Lonp1 (Lon protease homolog, mitochondrial), Mus musculus (entries 1 to 254 of 508)

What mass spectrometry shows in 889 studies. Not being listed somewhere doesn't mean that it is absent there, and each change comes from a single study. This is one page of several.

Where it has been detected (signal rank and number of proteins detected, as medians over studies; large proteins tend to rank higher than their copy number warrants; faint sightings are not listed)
- NSC-34 cells  rank 18 of 6300 (1 study)
- primary neurons  rank 57 of 9200 (1 study)
- granulosa cells  rank 68 of 3200 (1 study)
- MH22a cells  rank 150 of 6300 (1 study)
- lymph node fibroblastic reticular cells  rank 100 of 2800 (1 study)
- mini-oocytes  rank 170 of 6000 (1 study)
- KPK cells  rank 140 of 3700 (1 study)
- diaphragm  rank 190 of 6100 (1 study)
- lung fibroblasts  rank 220 of 7100 (1 study)
- lymph node T cells  rank 220 of 7000 (1 study)
- B16 cells  rank 200 of 5600 (1 study)
- ML-1 cells  rank 230 of 7000 (1 study)
- late 2-cell embryo  rank 210 of 5200 (2 studies, 200 to 220)
- colon epithelium (Mus musculus with Citrobacter rodentium)  rank 230 of 6300 (1 study)
- spermatogonia  rank 230 of 5900 (2 studies)
- iKras PDAC cells  rank 220 of 5100 (1 study)
- late 1-cell embryo  rank 230 of 5200 (2 studies, 200 to 270)
- N9 microglia  rank 260 of 6300 (1 study)
- germinal vesicle oocytes  rank 200 of 3800 (2 studies, 180 to 220)
- reprogrammed hepatocytes  rank 200 of 3800 (1 study)
- gastric epithelial cells  rank 220 of 4400 (1 study)
- KP-1 cells  rank 210 of 3600 (1 study)
- MII oocytes  rank 210 of 3800 (4 studies, 180 to 300)
- cortical neurons (Mus musculus with West Nile virus)  rank 240 of 4800 (1 study)
- full-grown oocytes  rank 200 of 3200 (2 studies, 160 to 240)
- morula  rank 180 of 2400 (4 studies, 160 to 330)
- cancer-associated fibroblasts  rank 270 of 5500 (1 study)
- Y1 cells  rank 220 of 3400 (1 study)
- blastocyst  rank 240 of 4200 (5 studies, 180 to 760)
- 8-cell embryo  rank 170 of 1900 (4 studies, 160 to 180)
- orthotopic ovarian tumor  rank 120 of 930 (1 study)
- kidney medullary cells  rank 250 of 4200 (1 study)
- LLC cells  rank 290 of 5500 (1 study)
- Th17 cells  rank 270 of 4600 (2 studies, 210 to 320)
- Th2 cells  rank 340 of 7200 (2 studies, 170 to 520)
- pulmonary artery smooth muscle cells  rank 190 of 2200 (1 study)
- LM3 cells  rank 310 of 5800 (1 study)
- left ventricle  rank 290 of 4600 (7 studies, 150 to 530)
- brown adipose tissue  rank 270 of 3800 (12 studies, middle half 180 to 400)
- fibroblasts  rank 350 of 6400 (2 studies, 310 to 380)
- 1-cell embryo  rank 200 of 2000 (2 studies)
- right ventricle  rank 310 of 4800 (4 studies, 240 to 560)
- 2-cell embryo  rank 190 of 1800 (2 studies, 180 to 200)
- left atrium  rank 320 of 5300 (2 studies, 300 to 350)
- 4-cell embryo  rank 190 of 1700 (4 studies, 180 to 190)
- cardiomyocytes  rank 180 of 1600 (4 studies, 110 to 240)
- hepatoma cells  rank 430 of 8600 (1 study)
- heart infarct border zone  rank 250 of 2900 (1 study)
- right atrium  rank 350 of 5500 (2 studies, 320 to 390)
- primary hepatocytes  rank 340 of 4900 (2 studies, 300 to 380)
- heart left ventricle  rank 250 of 2500 (8 studies, middle half 190 to 280)
- oocytes  rank 230 of 2000 (8 studies, middle half 180 to 300)
- metaphase II oocytes  rank 210 of 1600 (1 study)
- type II pneumocytes  rank 210 of 1600 (1 study)
- mixed forebrain culture  rank 300 of 3300 (1 study)
- Neuro-2a cells  rank 380 of 5200 (4 studies, 230 to 430)
- heart  rank 310 of 3300 (39 studies, middle half 220 to 390)
- spermatocytes  rank 450 of 7000 (1 study)
- cytotoxic T cells  rank 450 of 6600 (5 studies, 280 to 740)
- kidney  rank 390 of 4800 (28 studies, middle half 280 to 580)
- colon epithelial cells  rank 390 of 4700 (5 studies, 240 to 690)
- activated splenocytes  rank 410 of 5000 (1 study)
- kidney (Mus musculus with Mouse kidney parvovirus)  rank 270 of 2100 (1 study)
- hepatocytes  rank 370 of 3900 (5 studies, 190 to 600)
- gastruloids  rank 420 of 5000 (1 study)
- Ba/F3 cells  rank 420 of 4900 (3 studies, 400 to 460)
- muscle  rank 360 of 3500 (3 studies, 340 to 440)
- mIMCD-3 cells  rank 440 of 5100 (2 studies, 220 to 650)
- EpH4 cells  rank 270 of 1800 (1 study)
- B16-F10 cells  rank 580 of 7400 (1 study)
- intestinal organoids  rank 460 of 4600 (3 studies, 320 to 560)
- 3T3-L1 adipocytes  rank 370 of 3000 (1 study)
- alveolar type 2 cells  rank 430 of 3700 (1 study)
- RAW264.7 cells  rank 440 of 3800 (6 studies, 310 to 950)
- lung tumor  rank 500 of 5000 (2 studies, 420 to 580)
- embryo  rank 530 of 5400 (2 studies, 250 to 800)
- Purkinje cells  rank 370 of 2600 (1 study)
- ovary  rank 600 of 6900 (2 studies, 240 to 970)
- liver  rank 480 of 4500 (97 studies, middle half 310 to 680)
- GT1-7 cells  rank 450 of 3700 (1 study)
- skeletal muscle fibers  rank 330 of 1800 (1 study)
- adipose tissue  rank 620 of 6500 (1 study)
- spinal cord neural stem cells  rank 570 of 5400 (1 study)
- prefrontal cortex  rank 590 of 5600 (4 studies, 320 to 780)
- cortical astrocytes  rank 640 of 6500 (1 study)
- subcutaneous adipose tissue  rank 630 of 6200 (2 studies, 320 to 940)
- MEF cells  rank 570 of 5100 (1 study)
- proximal colon  rank 620 of 5900 (1 study)
- astrocytes  rank 670 of 6800 (2 studies, 350 to 990)
- podocytes  rank 600 of 5500 (2 studies, 590 to 610)
- oocytes and preimplantation embryos  rank 420 of 2600 (1 study)
- distal colon  rank 630 of 6000 (1 study)
- rectus femoris muscle  rank 420 of 2700 (1 study)
- BMA3.1A7 cells  rank 610 of 5500 (1 study)
- blood progenitor cells  rank 750 of 8300 (1 study)
- IMG microglial cells  rank 740 of 7700 (2 studies, 700 to 780)
- primary myoblasts  rank 600 of 5000 (2 studies, 500 to 690)
- embryo head  rank 720 of 7400 (1 study)
- visceral adipose tissue  rank 670 of 6300 (2 studies, 360 to 980)
- pluripotent stem cells  rank 710 of 7000 (1 study)
- submandibular gland  rank 530 of 3900 (1 study)
- testis  rank 620 of 5200 (9 studies, middle half 470 to 790)
- retinal progenitor cells  rank 600 of 4700 (1 study)
- small cell lung cancer cells  rank 670 of 5700 (1 study)
- soleus muscle  rank 530 of 3500 (8 studies, middle half 430 to 710)
- hematopoietic progenitor cells  rank 730 of 6600 (1 study)
- CLU177 cells  rank 580 of 4100 (1 study)
- MIN6 cells  rank 690 of 5600 (2 studies, 310 to 1100)
- kidney glomerulus  rank 860 of 8800 (1 study)
- spleen B cells  rank 710 of 5900 (2 studies, 700 to 720)
- liver endothelial cells  rank 590 of 4100 (1 study)
- NIH-3T3 cells  rank 630 of 4600 (8 studies, middle half 540 to 950)
- alveolar macrophages  rank 590 of 4000 (1 study)
- striatum  rank 670 of 5100 (9 studies, middle half 620 to 1100)
- activated B cells  rank 830 of 7800 (2 studies, 770 to 880)
- mesangial cells  rank 560 of 3500 (1 study)
- triceps brachii muscle  rank 420 of 2000 (1 study)
- somites  rank 830 of 7500 (1 study)
- spinal cord stem cell cultures  rank 670 of 4900 (1 study)
- forebrain  rank 660 of 4700 (2 studies, 560 to 760)
- tibialis anterior muscle  rank 430 of 1900 (4 studies, 380 to 880)
- glomeruli  rank 970 of 9700 (1 study)
- circle of Willis  rank 620 of 4000 (1 study)
- dendritic cells  rank 230 of 560 (1 study)
- colon (Mus musculus with Citrobacter rodentium)  rank 690 of 4700 (1 study)
- extensor digitorum longus muscle  rank 590 of 3400 (2 studies, 410 to 760)
- anterior presomitic mesoderm  rank 880 of 7500 (1 study)
- small intestine epithelium  rank 670 of 4200 (2 studies, 660 to 680)
- pancreatic epithelial cells  rank 760 of 5400 (1 study)
- pancreas  rank 860 of 7000 (3 studies, 560 to 1000)
- J774A.1 cells  rank 810 of 5900 (1 study)
- immortalized macrophages  rank 620 of 3400 (2 studies, 490 to 750)
- colon absorptive progenitor cells  rank 430 of 1600 (1 study)
- T cells  rank 830 of 6100 (3 studies, 430 to 1000)
- C2C12 cells  rank 830 of 6100 (2 studies, 770 to 900)
- cardiac outflow tract  rank 840 of 6200 (1 study)
- spleen  rank 850 of 6300 (12 studies, middle half 730 to 1300)
- BV-2 cells  rank 830 of 6000 (5 studies, 310 to 1000)
- neuroblastoma tumor  rank 980 of 8200 (2 studies, 840 to 1100)
- cortical thymic epithelial cells  rank 580 of 2900 (1 study)
- back skin  rank 650 of 3600 (1 study)
- skin fibroblasts  rank 790 of 5400 (1 study)
- cultured hippocampal neurons  rank 720 of 4400 (1 study)
- hippocampal slice culture  rank 460 of 1800 (1 study)
- AML12 cells  rank 700 of 4100 (3 studies, 230 to 980)
- pancreatic cancer cells  rank 920 of 7100 (1 study)
- brain  rank 730 of 4400 (45 studies, middle half 510 to 1000)
- bEnd.3 cells  rank 800 of 5300 (2 studies, 770 to 840)
- AML cells  rank 830 of 5600 (1 study)
- NCU10K cells  rank 660 of 3600 (1 study)
- neural stem cells  rank 660 of 3600 (4 studies, 270 to 1400)
- liver sinusoidal endothelial cells  rank 900 of 6500 (1 study)
- T-cell blasts  rank 720 of 4100 (1 study)
- posterior presomitic mesoderm  rank 970 of 7400 (1 study)
- lacrimal gland  rank 430 of 1500 (1 study)
- cecum  rank 740 of 4200 (1 study)
- large intestine  rank 970 of 7300 (1 study)
- pancreatic islets  rank 860 of 5700 (6 studies, 280 to 1100)
- osteoclasts  rank 670 of 3400 (1 study)
- CD8+ T cells  rank 920 of 6500 (15 studies, middle half 580 to 1000)
- ileum  rank 710 of 3800 (2 studies, 680 to 740)
- kidney tubules  rank 900 of 6100 (2 studies, 650 to 1100)
- brain endothelial cells  rank 700 of 3700 (6 studies, 420 to 990)
- activated T cells  rank 550 of 2300 (1 study)
- preCFU-E bone marrow progenitors  rank 770 of 4400 (1 study)
- gonadal adipose tissue  rank 930 of 6400 (1 study)
- bone marrow pro/pre-B cells  rank 750 of 4200 (1 study)
- colon enterocytes  rank 450 of 1500 (1 study)
- thalamus  rank 840 of 5200 (2 studies, 720 to 950)
- leukemia stem cells  rank 910 of 6100 (2 studies, 680 to 1100)
- colon crypt stem cells  rank 470 of 1600 (1 study)
- embryonic stem cells  rank 820 of 4900 (26 studies, middle half 640 to 940)
- glomerular endothelial cells  rank 740 of 4000 (1 study)
- ventral tegmental area  rank 670 of 3200 (1 study)
- gastrocnemius muscle  rank 660 of 3100 (6 studies, 340 to 1300)
- TtT/GF cells  rank 530 of 2000 (1 study)
- pericytes  rank 850 of 5000 (1 study)
- cortical neurons  rank 840 of 4900 (9 studies, middle half 670 to 1200)
- stomach  rank 1100 of 7700 (3 studies, 710 to 1400)
- hematopoietic stem cells  rank 860 of 5100 (2 studies, 710 to 1000)
- hippocampal neurons  rank 1000 of 7300 (2 studies, 810 to 1300)
- aortic arch  rank 540 of 1900 (2 studies, 510 to 560)
- sublingual gland  rank 760 of 3900 (1 study)
- γδT17 cells  rank 960 of 6100 (1 study)
- lung adenocarcinoma cells  rank 920 of 5500 (1 study)
- intestinal epithelial cells  rank 1100 of 7300 (1 study)
- C2C12 myoblasts  rank 520 of 1700 (1 study)
- embryonic cerebral cortex  rank 990 of 6200 (2 studies, 950 to 1000)
- CD4+ T cells  rank 980 of 6100 (9 studies, middle half 900 to 1100)
- RIL-175 cells  rank 560 of 1900 (1 study)
- B cells  rank 1000 of 6000 (3 studies, 670 to 1100)
- lineage-negative bone marrow cells  rank 810 of 4000 (1 study)
- spinal cord macrophages  rank 1200 of 8400 (1 study)
- lung tumor-derived cells  rank 550 of 1800 (1 study)
- embryonic fibroblasts  rank 900 of 4800 (26 studies, middle half 650 to 1100)
- cerebral cortex  rank 880 of 4500 (15 studies, middle half 560 to 1000)
- skeletal muscle  rank 750 of 3200 (14 studies, middle half 500 to 880)
- intestinal crypts  rank 800 of 3800 (2 studies, 440 to 1200)
- cortical cultures (Mus musculus with Human alphaherpesvirus 1)  rank 840 of 4100 (1 study)
- preosteoclasts  rank 980 of 5600 (1 study)
- head  rank 1000 of 5800 (1 study)
- cortical cultures  rank 860 of 4200 (1 study)
- gonadal white adipocytes  rank 1200 of 7600 (1 study)
- C2C12 myotubes  rank 810 of 3700 (4 studies, 270 to 1500)
- cortex  rank 770 of 3400 (4 studies, 710 to 1500)
- activated CD4+ T cells  rank 920 of 4600 (2 studies, 640 to 1200)
- thoracic aorta  rank 1200 of 7900 (1 study)
- natural killer cells  rank 930 of 4600 (2 studies, 790 to 1100)
- CGR8 cells  rank 1100 of 6000 (1 study)
- hippocampus  rank 890 of 4200 (45 studies, middle half 700 to 1100)
- pancreatic cancer organoids  rank 980 of 5100 (1 study)
- glomerulus  rank 900 of 4200 (5 studies, 510 to 1600)
- thymus  rank 1200 of 7800 (3 studies, 850 to 1300)
- Pfa1 cells  rank 890 of 4100 (1 study)
- preMegE bone marrow progenitors  rank 920 of 4200 (1 study)
- muscle satellite cells  rank 740 of 2700 (1 study)
- cortico-hippocampal neurons  rank 880 of 3800 (1 study)
- fetal liver HSPCs  rank 880 of 3800 (1 study)
- cerebral microvessels  rank 690 of 2300 (1 study)
- forepaw  rank 850 of 3500 (1 study)
- suprachiasmatic nucleus  rank 560 of 1500 (1 study)
- Hoxb8-derived macrophages  rank 1000 of 5100 (2 studies, 860 to 1200)
- naive CD4+ T cells  rank 860 of 3500 (4 studies, 430 to 1200)
- medial prefrontal cortex  rank 720 of 2400 (1 study)
- liver-recruited macrophages  rank 1000 of 4600 (1 study)
- colon  rank 860 of 3300 (12 studies, middle half 690 to 1000)
- Hoxb8-derived neutrophils  rank 940 of 3900 (1 study)
- frontal cortex  rank 1100 of 5400 (2 studies)
- flexor digitorum brevis muscle  rank 610 of 1700 (1 study)
- splenic red pulp macrophages  rank 1200 of 6400 (1 study)
- bone marrow-derived macrophages  rank 990 of 4300 (12 studies, middle half 810 to 1500)
- small intestine  rank 1200 of 6000 (2 studies, 640 to 1700)
- quadriceps muscle  rank 850 of 3100 (3 studies, 510 to 1100)
- sperm  rank 990 of 4200 (3 studies, 500 to 1200)
- CT26 cells  rank 700 of 2100 (1 study)
- reticulocytes  rank 690 of 2000 (1 study)
- E0771 cells  rank 1200 of 6000 (1 study)
- jejunum  rank 1200 of 5400 (3 studies, 1100 to 1900)
- neural retina  rank 1200 of 6200 (2 studies, 830 to 1700)
- corpus callosum  rank 1100 of 5100 (2 studies, 710 to 1500)
- bone marrow-derived dendritic cells (Mus musculus with Murine coronavirus)  rank 800 of 2600 (1 study)
- epididymal white adipose tissue  rank 1100 of 4800 (5 studies, 610 to 1900)
- muscle stem cells  rank 1200 of 5900 (2 studies, 980 to 1500)
- induced regulatory T cells  rank 980 of 3800 (1 study)
- intestinal smooth muscle  rank 500 of 960 (1 study)
- immortalized bone marrow-derived macrophages  rank 1100 of 4400 (5 studies, 680 to 1300)
- MutuDC cells  rank 1300 of 6400 (1 study)
- bone marrow monocytes  rank 1000 of 4100 (1 study)
- abscess interface (Mus musculus with Staphylococcus aureus)  rank 760 of 2200 (1 study)
- cerebellum  rank 1100 of 4500 (10 studies, middle half 980 to 1200)
- cultured microglia  rank 1400 of 7000 (1 study)
- Hoxb8 progenitor cells  rank 1100 of 4800 (1 study)
- muscle-tendon junction  rank 970 of 3400 (1 study)
- intestine  rank 1400 of 7600 (3 studies, 660 to 2100)